## Gamma-butyrobetaine

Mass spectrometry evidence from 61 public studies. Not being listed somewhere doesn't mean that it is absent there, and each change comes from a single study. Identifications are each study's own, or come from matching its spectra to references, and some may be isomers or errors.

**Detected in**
* blood plasma (Homo sapiens) | 5 studies
* blood plasma (Mus musculus) | 4 studies
* liver (Mus musculus) | 4 studies
* feces (Mus musculus) | 4 studies
* gastrocnemius muscle (Mus musculus) | 4 studies
* breast cancer cell lines (Homo sapiens) | 2 studies
* kidney cancer cell lines (Homo sapiens) | 2 studies
* liver cancer cell lines (Homo sapiens) | 2 studies
* prostate cancer cell lines (Homo sapiens) | 2 studies
* feces (Homo sapiens) | 2 studies
* cecal contents (Mus musculus) | 2 studies
* blood serum (Mus musculus) | 2 studies
* whole animal (Aphaenogaster picea) | 1 study
* whole animal (Caenorhabditis elegans) | 1 study
* blood serum (Canis lupus familiaris) | 1 study
* latex (Hevea brasiliensis) | 1 study
* autonomic ganglia cancer cell lines (Homo sapiens) | 1 study
* biliary tract cancer cell lines (Homo sapiens) | 1 study
* bone cancer cell lines (Homo sapiens) | 1 study
* central nervous system cancer cell lines (Homo sapiens) | 1 study
* endometrium cancer cell lines (Homo sapiens) | 1 study
* haematopoietic and lymphoid cancer cell lines (Homo sapiens) | 1 study
* large intestine cancer cell lines (Homo sapiens) | 1 study
* lung cancer cell lines (Homo sapiens) | 1 study
* esophagus cancer cell lines (Homo sapiens) | 1 study
* ovary cancer cell lines (Homo sapiens) | 1 study
* pancreas cancer cell lines (Homo sapiens) | 1 study
* pleura cancer cell lines (Homo sapiens) | 1 study
* salivary gland cancer cell lines (Homo sapiens) | 1 study
* skin cancer cell lines (Homo sapiens) | 1 study
* soft tissue cancer cell lines (Homo sapiens) | 1 study
* stomach cancer cell lines (Homo sapiens) | 1 study
* thyroid cancer cells (Homo sapiens) | 1 study
* upper aerodigestive tract cancer cell lines (Homo sapiens) | 1 study
* urinary tract cancer cells (Homo sapiens) | 1 study
* liver (Homo sapiens) | 1 study
* HT-29 cells (Homo sapiens) | 1 study
* AML cell lines (Homo sapiens) | 1 study
* B-cell ALL cell lines (Homo sapiens) | 1 study
* B-cell lymphoma cell lines (Homo sapiens) | 1 study
* CML cell lines (Homo sapiens) | 1 study
* Ewing sarcoma cell lines (Homo sapiens) | 1 study
* T-cell ALL cell lines (Homo sapiens) | 1 study
* T-cell lymphoma cell lines (Homo sapiens) | 1 study
* bile duct cancer cell lines (Homo sapiens) | 1 study
* chondrosarcoma cell lines (Homo sapiens) | 1 study
* colorectal cancer cell lines (Homo sapiens) | 1 study
* endometrial cancer cell lines (Homo sapiens) | 1 study
* esophageal cancer cell lines (Homo sapiens) | 1 study
* glioma cells (Homo sapiens) | 1 study
* other leukemia cell lines (Homo sapiens) | 1 study
* NSCLC cell lines (Homo sapiens) | 1 study
* small cell lung cancer cells (Homo sapiens) | 1 study
* Burkitt lymphoma cell lines (Homo sapiens) | 1 study
* diffuse large B-cell lymphoma cell lines (Homo sapiens) | 1 study
* Hodgkin lymphoma cell lines (Homo sapiens) | 1 study
* medulloblastoma cell lines (Homo sapiens) | 1 study
* melanoma cell lines (Homo sapiens) | 1 study
* mesothelioma cell lines (Homo sapiens) | 1 study
* multiple myeloma cells (Homo sapiens) | 1 study
* neuroblastoma cell lines (Homo sapiens) | 1 study
* osteosarcoma cell lines (Homo sapiens) | 1 study
* ovarian cancer cell lines (Homo sapiens) | 1 study
* pancreatic cancer cell lines (Homo sapiens) | 1 study
* thyroid (Homo sapiens) | 1 study
* UOK262 cells (Homo sapiens) | 1 study
* prostate tumor xenograft (Homo sapiens with Mus musculus) | 1 study
* JHOC-5 cells (Homo sapiens) | 1 study
* blood serum (Homo sapiens) | 1 study
* T cells (Homo sapiens) | 1 study
* vitreous humor (Homo sapiens) | 1 study
* IMR-90 cells (Homo sapiens) | 1 study
* cecal contents (Mesocricetus auratus) | 1 study
* kidney (Mus musculus) | 1 study
* feces (Mus musculus with Bacteroides acidifaciens) | 1 study
* feces (Mus musculus with Clostridia) | 1 study
* feces (Mus musculus with Escherichia coli) | 1 study
* hypothalamus (Mus musculus) | 1 study
* nucleus accumbens (Mus musculus) | 1 study
* C2C12 myoblasts (Mus musculus) | 1 study
* small intestine contents (Mus musculus) | 1 study
* brown adipose tissue (Mus musculus) | 1 study
* cecum (Mus musculus) | 1 study
* cecum (Mus musculus with microbial community) | 1 study
* tumor-associated myeloid cells (Mus musculus) | 1 study
* fetal brain (Mus musculus) | 1 study
* fetal heart (Mus musculus) | 1 study
* fetal liver (Mus musculus) | 1 study
* placenta (Mus musculus) | 1 study
* bone marrow-derived macrophages (Mus musculus) | 1 study
* 3T3-L1 cells (Mus musculus) | 1 study
* CD8+ T cells (Mus musculus) | 1 study
* blood plasma (Rattus norvegicus) | 1 study
* hippocampus (Rattus norvegicus) | 1 study
* cortex (Rattus norvegicus) | 1 study
* hypothalamus (Rattus norvegicus) | 1 study
* gastrocnemius muscle (Rattus norvegicus) | 1 study
* skeletal muscle (vastus lateralis) (Rattus norvegicus) | 1 study
* heart (Rattus norvegicus) | 1 study
* kidney (Rattus norvegicus) | 1 study
* adrenal gland (Rattus norvegicus) | 1 study
* colon (Rattus norvegicus) | 1 study
* spleen (Rattus norvegicus) | 1 study
* ovary (Rattus norvegicus) | 1 study
* lung (Rattus norvegicus) | 1 study
* small intestine (Rattus norvegicus) | 1 study
* liver (Rattus norvegicus) | 1 study
* brown adipose tissue (Rattus norvegicus) | 1 study
* white adipose tissue (Rattus norvegicus) | 1 study
* vena cava (Rattus norvegicus) | 1 study
* cultured cells (Saccharomyces cerevisiae) | 1 study
* flag leaf (Triticum aestivum) | 1 study
* cultured cells (Trypanosoma brucei brucei) | 1 study
* gut (microbial community with Mus musculus) | 1 study
* small intestine contents (microbial community with Mus musculus) | 1 study
* cecal contents (microbial community with Mus musculus) | 1 study
* dental plaque (microbial community with Homo sapiens) | 1 study
* feces (microbial community with Mus musculus) | 1 study
* feces (microbial community with Homo sapiens) | 1 study

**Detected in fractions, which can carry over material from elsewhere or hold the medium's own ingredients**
* cultured cells, culture medium (Veillonella parvula) | 1 study

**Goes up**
* mouse 3T3-L1 cells | MDI differentiation day 8 vs undifferentiated | 1.6-fold (n=3)
* cecal contents of C57BL/6 mice | DSS colitis (1.5% DSS for 5 days) vs control | 2.5-fold (n=5)
* cecal contents of germ-free BALB/c mice | fiber-rich vs fiber-free diet, both germ-free | 1.8-fold (n=4)
* cecal contents of BALB/c mice colonized with a 14-member synthetic human gut microbiota vs cecal contents of germ-free BALB/c mice | 14SM colonization vs germ-free, both on fiber-free diet | 22-fold (n=4)
* cecal contents of BALB/c mice colonized with a 14-member synthetic human gut microbiota vs cecal contents of germ-free BALB/c mice | 14SM colonization vs germ-free, both on fiber-rich diet | 21-fold (n=4)
* Saccharomyces cerevisiae cells grown in synthetic complete medium | histone H3 H113N mutant vs wild type | 3.5-fold (n=5)
* feces of germ-free C57BL/6 mice | Clostridia consortium colonization vs germ-free | 5-fold (n=4)
* feces of germ-free C57BL/6 mice | Escherichia coli colonization vs germ-free | 4.9-fold (n=3)
* feces of adult male C57BL/6 mice | specific pathogen free microbiota vs germ-free | 55-fold (n=6)
* flag leaves of bread wheat cultivar Sonalika | high temperature vs control temperature, 7 days | 2-fold (n=6)

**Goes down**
* mouse 3T3-L1 cells | Idh3b siRNA vs control siRNA, day 7 of differentiation | 1.6-fold (n=3)
* blood plasma of C57BL/6 mice | high-fat diet vs normal diet | 2-fold (n=5)
* blood plasma of adult male C57BL/6J mice | high-fat diet vs normal chow | 1.7-fold (n=6)
* serum of female C57BL/6J mice bearing subcutaneous tumors | low-fiber purified diet vs chow, both with anti-PD-1 | 1.6-fold (n=8)
* activated splenic naive CD8+ T cells from male C57BL/6J mice, cultured with anti-CD3, anti-CD28 and IL-2 for 24 h | G6pd knockout vs G6pd control | 1.6-fold (n=3)
* cecal contents of adult C57BL/6 mice | streptomycin treatment vs untreated | 26-fold (n=4)
* feces of germ-free C57BL/6 mice | Bacteroides acidifaciens colonization vs germ-free | 2.2-fold (n=4)
* feces of female C57BL/6J mice bearing subcutaneous tumors | high-cellulose purified diet with 8% inulin vs low-fiber purified diet, both with anti-PD-1 | 2.1-fold (n=6)
* galea homogenate supernatant from C57BL/6J mice with S. aureus craniotomy infection | day 7 vs day 3 post-infection | 2.1-fold (n=5)
* human JHOC5 ovarian cancer cells with doxycycline-inducible FDX2 knockout | FDX2 loss (doxycycline withdrawal for 5 days) vs FDX2 expressed (with doxycycline) | 1.5-fold (n=4)
* lower small intestine contents of adult C57BL/6 mice | streptomycin treatment vs untreated | 2.8-fold (n=4)
* Gr1-positive tumor-associated myeloid cells isolated by magnetic beads from brain tumors of glioma-bearing mice | radiation plus nanoparticle therapy vs radiation alone | 1.7-fold (n=3)

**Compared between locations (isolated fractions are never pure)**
* Mus musculus tissue homogenate supernatant | galea vs brain, day 3 post-infection | 24-fold lower (n=5)
* Mus musculus | liver vs kidney, both saline-treated | 1.6-fold lower (n=5)